== Glycine max LOC100819739 (CCT-theta) ==

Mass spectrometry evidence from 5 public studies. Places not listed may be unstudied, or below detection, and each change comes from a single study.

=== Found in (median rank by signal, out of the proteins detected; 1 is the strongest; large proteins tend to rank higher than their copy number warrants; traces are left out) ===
  radicle: #90 of 3100 (1 study)
  miso (microbial community with Glycine max): #220 of 1200 (1 study)
  tofu: #240 of 1300 (1 study)
  tempeh (microbial community with Glycine max): #600 of 1100 (1 study)
  alternative protein food: #1300 of 4300 (1 study)
  leaf: #1800 of 7200 (1 study)
  root: #2300 of 5500 (1 study)